== Echinoderm microtubule-associated protein-like 3 (Eml3), Rattus norvegicus ==

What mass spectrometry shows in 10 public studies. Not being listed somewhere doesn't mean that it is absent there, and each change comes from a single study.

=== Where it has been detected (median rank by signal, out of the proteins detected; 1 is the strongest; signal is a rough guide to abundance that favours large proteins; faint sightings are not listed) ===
- spinal cord	no. 2900 of 6700 (2 studies, 2900 to 3000)
- NR8383 cells	no. 2900 of 6000 (1 study)
- PC12 cells	no. 2400 of 3600 (1 study)
- cultured neuronal cells	no. 3300 of 6300 (1 study)
- INS-1E cells	no. 4300 of 10000 (1 study)
- INS-1 cells	no. 3500 of 5000 (1 study)
- neurointermediate lobe of pituitary	no. 4300 of 6800 (1 study)
- heart primordium	no. 4500 of 7200 (1 study)
- bone marrow mesenchymal stromal cells	no. 5000 of 7300 (1 study)

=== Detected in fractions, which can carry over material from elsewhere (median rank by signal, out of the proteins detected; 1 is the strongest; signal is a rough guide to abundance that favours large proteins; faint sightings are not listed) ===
- INS-1E cells, nucleus	no. 920 of 9300 (1 study)

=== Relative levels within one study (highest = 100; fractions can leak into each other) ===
- fractions of INS-1E cells: nucleus 100, whole 8, membranes 6, cytoplasm 3

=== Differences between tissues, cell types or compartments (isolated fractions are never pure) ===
- cytoplasm vs total lysate, in Rattus norvegicus INS-1E cells: 2.9× lower (n=3)
- membrane fraction vs total lysate, in Rattus norvegicus INS-1E cells: 1.6× lower (n=3)
- nucleus vs total lysate, in Rattus norvegicus INS-1E cells: 12× higher (n=3)